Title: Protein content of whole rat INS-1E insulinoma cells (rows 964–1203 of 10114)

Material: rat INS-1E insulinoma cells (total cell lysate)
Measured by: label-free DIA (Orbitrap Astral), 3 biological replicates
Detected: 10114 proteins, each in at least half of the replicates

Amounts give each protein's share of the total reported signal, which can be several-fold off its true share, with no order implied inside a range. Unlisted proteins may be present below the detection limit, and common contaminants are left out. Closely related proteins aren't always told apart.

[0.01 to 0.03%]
Abracl (Costars family protein ABRACL) [A0ABK0LMJ6]; Acadvl (Very long-chain specific acyl-CoA dehydrogenase, mitochondrial) [Q5M9H2]; Actl6a (Actin-like protein 6A) [A0ABK0LA29]; Adk (Adenosine kinase) [Q64640]; Adrm1 (Proteasomal ubiquitin receptor ADRM1) [Q9JMB5]; Ahcyl1 (Adenosylhomocysteinase-like 1) [A0A8I5ZSX3]; Ahsa1 (Activator of 90 kDa heat shock protein ATPase homolog 1) [B0BN63]; Aimp1 (Aminoacyl tRNA synthetase complex-interacting multifunctional protein 1) [A0ABZ3NND7]; Ak1 (Uncharacterized protein) [A0A0G2K7Q6]; Ap1b1 (AP complex subunit beta) [A0A0G2K2V2]; Ap2a2 (AP-2 complex subunit alpha-2) [P18484]; Ap3b2 (AP-3 complex subunit beta) [A0ABK0LB40]; Ap3d1 (AP-3 complex subunit delta-1) [A0A8I6AM24]; Apex1 (DNA repair nuclease/redox regulator APEX1) [P43138]; Appl2 (DCC-interacting protein 13-beta) [B4F779]; Aprt (Adenine phosphoribosyltransferase) [P36972]; Arfip1 (Arfaptin-1) [Q9JHU5]; Arsb (Arylsulfatase B) [P50430]; Atl3 (Atlastin GTPase 3) [A0A0G2JSS9]; Atp13a1 (Endoplasmic reticulum transmembrane helix translocase) [G3V7I3]; Atp2b3 (Calcium-transporting ATPase) [A0ABK0LBT7]; Atp6v1c1 (V-type proton ATPase subunit C 1) [Q5FVI6]; Atxn10 (Ataxin-10) [Q9ER24]; Bccip (BRCA2 and CDKN1A interacting protein) [D3ZB65].
Bclaf1 (Mitochondrial fission regulator 2) [A0A0G2JU04]; Bdh1 (D-beta-hydroxybutyrate dehydrogenase, mitochondrial) [P29147]; Bloc1s6 (Biogenesis of lysosome-related organelles complex 1 subunit 6) [Q4V8A6]; Bpnt2 (Golgi-resident adenosine 3',5'-bisphosphate 3'-phosphatase) [D4AD37]; Bub3 (BUB3 mitotic checkpoint protein) [A0A8I5ZYB5]; Ca2 (Carbonic anhydrase 2) [P27139]; Ca8 (Carbonic anhydrase-related protein) [Q5PPN4]; Cacybp (Calcyclin-binding protein) [Q6AYK6]; Cad (Multifunctional protein CAD) [A0A8I5ZMM2]; Capza1 (F-actin-capping protein subunit alpha-1) [B2GUZ5]; Cd47 (Leukocyte surface antigen CD47) [P97829]; Cd63 (CD63 antigen) [P28648]; Cdc42bpb (Serine/threonine-protein kinase MRCK beta) [Q7TT49]; Cdipt (CDP-diacylglycerol--inositol 3-phosphatidyltransferase) [P70500]; Cep41 (Centrosomal protein of 41 kDa) [Q4KM37]; Chchd3 (Coiled-coil-helix-coiled-coil-helix domain containing 3) [A0A8I6AD55]; Clpx (ATP-dependent clpX-like chaperone, mitochondrial) [Q5U2U0]; Cltrn (Collectrin) [Q9ESG3]; Cmtr1 (Cap-specific mRNA (nucleoside-2'-O-)-methyltransferase 1) [A0ABK0LJH7]; Cops2 (COP9 signalosome complex subunit 2) [P61203]; Coro1c (Coronin) [G3V624]; Cpd (Carboxypeptidase D) [Q9JHW1]; Cpsf6 (Cleavage and polyadenylation specificity factor subunit 6) [A0A8I6AMJ9]; Cstb (Cystatin-B) [P01041].
Ctnna1 (Catenin alpha-1) [Q5U302]; Ctnnbl1 (Beta-catenin-like protein 1) [Q4V8K2]; Ctnnd1 (Catenin delta 1) [A0A8I5ZVG2]; Ctps1 (CTP synthase) [A0A8I5ZZ52]; Ctsb (Cathepsin B) [Q6IN22]; Cul1 (Cullin 1) [A0A8I5ZSD2]; Cul2 (Cullin 2) [D4A0H4]; Cyc1 (Cytochrome c-1) [D3ZFQ8]; Dclk2 (Serine/threonine-protein kinase DCLK2) [Q5MPA9]; Ddx23 (RNA helicase) [G3V9M1]; Ddx39a (ATP-dependent RNA helicase DDX39A) [Q5U216]; Ddx42 (ATP-dependent RNA helicase DDX42) [A0A8I5ZLP6]; Ddx46 (Probable ATP-dependent RNA helicase DDX46) [Q62780]; Dhfr (Dihydrofolate reductase) [Q920D2]; Dnm1 (dynamin GTPase) [A0A8I6ALW7]; Dnm2 (Dynamin-2) [P39052]; Dnm3 (dynamin GTPase) [A0A8I6A8P1]; Dpp7 (Dipeptidyl peptidase 2) [Q9EPB1]; Dst (Dystonin) [A0ABK0LDQ5]; Dync1i2 (Cytoplasmic dynein 1 intermediate chain 2) [Q62871]; Dync1li1 (Cytoplasmic dynein 1 light intermediate chain 1) [Q9QXU8]; Eef1e1 (Eukaryotic translation elongation factor 1 epsilon 1) [A0ABK0LXJ9]; Eftud2 (116 kDa U5 small nuclear ribonucleoprotein component) [F1LM66]; Ehd1 (EH domain-containing protein 1) [Q641Z6].
Eif1b (Eukaryotic translation initiation factor 1B) [A0A8I5ZL75]; Eif3i (Eukaryotic translation initiation factor 3 subunit I) [B0BNA7]; Eif4e (Eukaryotic translation initiation factor 4E) [P63074]; Eif4g3 (Eukaryotic translation initiation factor 4 gamma, 3) [A0A8I6A378]; Eif6 (Eukaryotic translation initiation factor 6) [Q3KRD8]; Elob (Elongin-B) [P62870]; Emc1 (ER membrane protein complex subunit 1) [A0A8I5ZYA8]; ENSRNOG00000063545 (Rad60/SUMO-like domain-containing protein) [A0A8I5ZYB0]; Epm2aip1 (EPM2A interacting protein 1) [F1M471]; Erap1 (Aminopeptidase) [F7F4R3]; Erlin2 (Erlin-2) [B5DEH2]; Esyt1 (Extended synaptotagmin-1) [A0A0G2JXJ7]; Fads2 (Acyl-CoA 6-desaturase) [Q9Z122]; Fahd1 (Oxaloacetate tautomerase FAHD1, mitochondrial) [Q6AYQ8]; Fam98b (Family with sequence similarity 98, member B) [D4AE02]; Fubp3 (Far upstream element binding protein 3) [A0A8I6ACQ5]; Fundc2 (FUN14 domain-containing protein 2) [D3ZAQ0]; Gatd3a (Glutamine amidotransferase class 1 domain containing 3A) [A0ABK0LIS6]; Gdap1 (Ganglioside-induced differentiation-associated protein 1) [D4A5X7]; Glod4 (Glyoxalase domain-containing protein 4) [Q5I0D1]; Gnas (Guanine nucleotide-binding protein G(s) subunit alpha) [A0A8I6AN29]; Gns (N-acetylglucosamine-6-sulfatase) [Q32KJ5]; Golgb1 (Golgin B1) [G3V6A8]; Got1 (Aspartate aminotransferase, cytoplasmic) [P13221].
Gps1 (COP9 signalosome complex subunit 1) [P97834]; Gsdma (Gasdermin A) [D3ZA32]; Hapln4 (Hyaluronan and proteoglycan link protein 4) [A0ABK0LGA2]; Hcfc1 (Host cell factor 1) [D3ZN95]; Hdgf (Hepatoma-derived growth factor) [Q8VHK7]; Hexa (Beta-hexosaminidase subunit alpha) [Q641X3]; Hexb (Beta-hexosaminidase subunit beta) [Q6AXR4]; Hint2 (Histidine triad nucleotide binding protein 2) [D4AB01]; Hip1r (Huntingtin interacting protein 1 related) [F1LML7]; Hira (Protein HIRA) [M0R4R2]; Hm13 (MCTS family member 2) [A0A8I5Y910]; Hsd17b4 (Peroxisomal multifunctional enzyme type 2) [P97852]; Iars1 (Isoleucine--tRNA ligase, cytoplasmic) [F1LS86]; Idh3g (Isocitrate dehydrogenase) [A0A8I6AU67]; Idi1 (Isopentenyl-diphosphate Delta-isomerase 1) [A0A0H2UHN2]; Impa1 (Inositol-1-monophosphatase) [A0ABK0LIU5]; Lamp1 (Lysosome-associated membrane glycoprotein 1) [P14562]; Lancl2 (LanC-like protein 2) [Q68FQ9]; LOC120101528 (Spermidine synthase) [A0A8I6GI39]; Lrpap1 (Alpha-2-macroglobulin receptor-associated protein) [Q99068]; Lss (Lanosterol synthase) [P48450]; Lta4h (Leukotriene A-4 hydrolase) [P30349]; Luc7l2 (RNA-binding protein Luc7-like) [A0A8J8XLZ3]; Maoa (Amine oxidase) [A0A8I6AT92].
Map1lc3b (Microtubule-associated protein 1 light chain 3 beta) [Q62625]; Mapk1 (Mitogen-activated protein kinase 1) [P63086]; Mars1 (Methionine--tRNA ligase, cytoplasmic) [A0A8I5ZKR4]; Mars2 (Methionine--tRNA ligase, mitochondrial) [D4A9V7]; Masp2 (MBL associated serine protease 2) [A0ABK0M2R6]; Mat2a (S-adenosylmethionine synthase isoform type-2) [P18298]; Memo1 (Protein MEMO1) [Q4QQR9]; Mta2 (Metastasis associated 1 family, member 2) [F7F888]; Mtdh (Protein LYRIC) [Q9Z1W6]; Mvd (Diphosphomevalonate decarboxylase) [Q62967]; Mydgf (Myeloid-derived growth factor) [A0A8I5ZTQ0]; Naa15 (N(alpha)-acetyltransferase 15, NatA auxiliary subunit) [D3ZD89]; Napa (Alpha-soluble NSF attachment protein) [P54921]; Nasp (Nuclear autoantigenic sperm protein) [Q66HD3]; Ncln (BOS complex subunit NCLN) [Q5XIA1]; Ndrg3 (Protein NDRG3-like) [D4ACZ5]; Ndufa2 (NADH dehydrogenase [ubiquinone] 1 alpha subcomplex subunit 2) [D3ZS58]; Ndufa5 (NADH dehydrogenase [ubiquinone] 1 alpha subcomplex subunit 5) [Q63362]; Ndufb5 (NADH dehydrogenase [ubiquinone] 1 beta subcomplex subunit 5, mitochondrial) [D4A565]; Ndufc2 (NADH dehydrogenase [ubiquinone] 1 subunit C2) [A6I691]; Ndufs5 (NADH dehydrogenase [ubiquinone] iron-sulfur protein 5) [B5DEL8]; Nit2 (Omega-amidase NIT2) [Q497B0]; Nme3 (Nucleoside diphosphate kinase) [G3V816]; Nomo1 (Nodal modulator 1) [D3ZSA9].
Nsfl1c (NSFL1 cofactor p47) [O35987]; Nt5c2 (Cytosolic purine 5'-nucleotidase) [D3ZMY7]; Ociad2 (OCIA domain containing 2) [A0ABK0L9E1]; Pck2 (Phosphoenolpyruvate carboxykinase) [F1LQJ7]; Pcsk1 (Neuroendocrine convertase 1) [P28840]; Pcyt1a (Choline-phosphate cytidylyltransferase A) [P19836]; Pdcd6 (Programmed cell death protein 6) [G3V7W1]; Pdcd6ip (Programmed cell death 6-interacting protein) [Q9QZA2]; Pdx1 (Pancreas/duodenum homeobox protein 1) [P52947]; Pfas (Phosphoribosylformylglycinamidine synthase) [D4AB17]; Pfn2 (Profilin-2) [Q9EPC6]; Pgls (6-phosphogluconolactonase) [P85971]; Pip4k2c (Phosphatidylinositol 5-phosphate 4-kinase type-2 gamma) [G3V9W5]; Pmpcb (Mitochondrial-processing peptidase subunit beta) [Q03346]; Ppat (Amidophosphoribosyltransferase) [A0A8I6A2E8]; Ppme1 (Protein phosphatase methylesterase 1) [Q4FZT2]; Ppp5c (Serine/threonine-protein phosphatase 5) [P53042]; Prepl (Prolyl endopeptidase) [A0A0G2JX67]; Prpf8 (Pre-mRNA-processing-splicing factor 8) [G3V6H2]; Prps1l1 (ribose-phosphate diphosphokinase) [M0RBK1]; Prrc1 (Protein PRRC1) [Q3T1I4]; Prss53 (vitamin-K-epoxide reductase (warfarin-sensitive)) [A0ABK0LCP1]; Psap (Prosaposin) [A0ABZ3NN69]; Psip1 (PC4 and SFRS1-interacting protein) [F7FJ14].
Psmb6 (Proteasome subunit beta type-6) [P28073]; Psmb7 (Proteasome subunit beta type-7) [Q9JHW0]; Psph (Phosphoserine phosphatase) [Q5M819]; Ptar1 (Protein prenyltransferase alpha subunit repeat containing 1) [D3ZWG9]; Ptprn (Receptor-type tyrosine-protein phosphatase-like N) [Q63259]; Ptprn2 (Receptor-type tyrosine-protein phosphatase N2) [Q63475]; Pycr2 (Pyrroline-5-carboxylate reductase 2) [Q6AY23]; Rab24 (RAB24, member RAS oncogene family) [A0A096MKB0]; Rab35 (Ras-related protein Rab-35) [Q5U316]; Rab5b (small monomeric GTPase) [A1L1J8]; Rad23b (UV excision repair protein RAD23 homolog B) [Q4KMA2]; Ralb (Ras-related protein Ral-B) [P36860]; Ranbp2 (E3 SUMO-protein ligase RanBP2) [A0A8I5YC36]; Rbmx (RNA-binding motif protein, X chromosome) [Q4V898]; Reep5 (Receptor expression-enhancing protein 5) [B2RZ37]; Rnps1 (RNA-binding protein with serine-rich domain 1) [Q6AYK1]; Rplp1 (Large ribosomal subunit protein P1) [P19944]; Rps20 (Small ribosomal subunit protein uS10) [P60868]; Rps6ka3 (Ribosomal protein S6 kinase) [A0ABK0L4K6]; Rtraf (RNA transcription, translation and transport factor protein) [F7EMB2]; Scfd1 (Sec1 family domain-containing protein 1) [Q62991]; Sdf2 (Stromal cell derived factor 2) [D4A4H5]; Sec13 (Protein SEC13 homolog) [Q5XFW8]; Sephs1 (Selenide, water dikinase 1) [D3ZFY0].
Septin5 (Septin-5) [Q9JJM9]; Serpinb6a (Serpin B6) [A0ABK0LM84]; Slc25a12 (Solute carrier family 25 member 12) [A0A8W1B2M1]; Slc30a8 (Proton-coupled zinc antiporter SLC30A8) [P0CE46]; Smarcc2 (SWI/SNF related, matrix associated, actin dependent regulator of chromatin, subfamily c, member 2) [D4A510]; Smarcd3 (SWI/SNF related, matrix associated, actin dependent regulator of chromatin, subfamily d, member 3) [A0A8I5ZQQ2]; Smu1 (WD40 repeat-containing protein SMU1) [Q99M63]; Snca (Alpha-synuclein) [P37377]; Snrnp200 (U5 small nuclear ribonucleoprotein 200 kDa helicase) [M3ZCQ2]; Snrnp70 (U1 small nuclear ribonucleoprotein 70 kDa) [A0A8I6G5W4]; Snrpa (U1 small nuclear ribonucleoprotein A) [Q5U214]; Spr (Sepiapterin reductase) [P18297]; Srp68 (Signal recognition particle subunit SRP68) [A0A8I6G2B2]; Srrm2 (Serine/arginine repetitive matrix 2) [A0A8I6A2Y2]; Srrt (Arsenite-resistance protein 2) [A0A8I6AM26]; Stat1 (Signal transducer and activator of transcription) [F1M9D6]; Sucla2 (Succinate--CoA ligase) [F1LM47]; Suclg2 (Succinate--CoA ligase) [A0A8I6AHY6]; Svil (Supervillin) [A0A8I6GFU3]; Synpo2 (Synaptopodin-2) [D4A702]; Tbcb (Tubulin-folding cofactor B) [Q1RP74]; Tcerg1 (Transcription elongation regulator 1) [A0A0G2K504]; Tcp11l2 (T-complex protein 11-like protein 2) [Q568Z0]; Tecr (Very-long-chain enoyl-CoA reductase) [Q64232].
Tfam (Transcription factor A, mitochondrial) [Q91ZW1]; Thada (tRNA (32-2'-O)-methyltransferase regulator THADA) [D3ZVT2]; Thrap3 (Thyroid hormone receptor-associated protein 3) [Q5M7V8]; Tial1 (Nucleolysin TIAR) [Q5BJN3]; Tiprl (TIP41-like protein) [A2VCX1]; Tm9sf2 (Transmembrane 9 superfamily member 2) [Q66HG5]; Tm9sf4 (Transmembrane 9 superfamily member 4) [Q4KLL4]; Tmt1a (Thiol methyltransferase 1A) [A0A8I6A343]; Tmx3 (Protein disulfide-isomerase TMX3) [M0R402]; Tnik (non-specific serine/threonine protein kinase) [A0A8I5ZQ07]; Tollip (Toll-interacting protein) [A2RUW1]; Tomm34 (Mitochondrial import receptor subunit TOM34) [A0A8I6AAW4]; Tomm40 (Translocase of outer mitochondrial membrane 40) [A0ABK0LG66]; Tomm70 (Mitochondrial import receptor subunit TOM70) [Q75Q39]; Tpp2 (Tripeptidyl-peptidase 2) [Q64560]; Twf1 (Twinfilin-1) [Q5RJR2]; Ube3d (Stathmin) [A0ABK0L7R4]; Ufd1 (Ubiquitin recognition factor in ER-associated degradation protein 1) [Q9ES53]; Upf1 (Regulator of nonsense transcripts 1) [A0A0U1RS25]; Usp5 (Ubiquitin carboxyl-terminal hydrolase) [D3ZVQ0]; Usp7 (Ubiquitin carboxyl-terminal hydrolase 7) [A0A8I5ZZJ8]; Vps13a (Vacuolar protein sorting 13 homolog A) [A0A8I6A4A2]; Zfp207 (Zinc finger protein 207) [A0ABK0L8M5]; Zmpste24 (CAAX prenyl protease) [D4A5K6].